Candida albicans CHT2 (Chitinase 2)

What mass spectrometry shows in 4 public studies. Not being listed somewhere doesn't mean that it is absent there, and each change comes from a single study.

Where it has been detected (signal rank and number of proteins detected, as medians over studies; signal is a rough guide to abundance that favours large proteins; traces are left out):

  bone marrow-derived macrophages (Mus musculus with Candida albicans)  no. 2400 of 9300 (1 study)
  cultured cells  no. 1700 of 3600 (3 studies, 1200 to 2800)

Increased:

  Candida albicans cells; gid4 deletion vs wild type, 60 min copper stress: 1.5x (n=2)

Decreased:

  Candida albicans cells; 15 min copper stress vs before copper, wild type: 1.5x (n=3)